Sus scrofa HSPB3 – Uncharacterized protein [A0A4X1SMX6]

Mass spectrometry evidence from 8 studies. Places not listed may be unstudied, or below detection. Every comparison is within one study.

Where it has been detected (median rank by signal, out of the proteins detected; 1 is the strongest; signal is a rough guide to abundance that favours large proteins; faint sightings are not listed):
  lung	#270 of 920 (1 study)
  pancreatic ductal organoids	#910 of 8300 (1 study)
  right atrium	#840 of 5200 (1 study)
  left ventricle	#850 of 5000 (1 study)
  right ventricle	#890 of 5000 (1 study)
  heart left ventricle	#660 of 2400 (2 studies, 450 to 870)
  left atrium	#1100 of 5200 (1 study)
  longissimus dorsi muscle	#1600 of 5100 (1 study)
  heart	#1100 of 2400 (1 study)
  skeletal muscle	#1800 of 3000 (1 study)

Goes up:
  6 months vs 0 months old, small-body Lijiang pigs — longissimus dorsi muscle of small-body Lijiang pigs — 1.7-fold (n=3)